# TPMT (Thiopurine S-methyltransferase) in Bos taurus [Q17QQ2]

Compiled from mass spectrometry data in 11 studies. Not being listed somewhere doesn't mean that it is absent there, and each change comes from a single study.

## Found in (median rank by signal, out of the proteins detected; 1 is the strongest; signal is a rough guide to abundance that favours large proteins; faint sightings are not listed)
* soft palate epithelial cells (Bos taurus with Foot-and-mouth disease virus)  #260 of 2400 (1 study)
* rumen epithelium  #420 of 3000 (1 study)
* rumen wall  #340 of 560 (1 study)
* MDBK cells  #880 of 3100 (1 study)
* MDBK cells (Bos taurus with Caprine alphaherpesvirus 1)  #880 of 3100 (1 study)
* myoblasts  #1200 of 4800 (1 study)
* submandibular gland  #1100 of 3100 (1 study)
* corpus luteum  #820 of 1700 (1 study)
* kidney  #1500 of 5200 (1 study)
* arcuate nucleus  #1900 of 4300 (1 study)
* granulosa cells  #2300 of 4100 (1 study)
* anterior pituitary  #2400 of 3800 (1 study)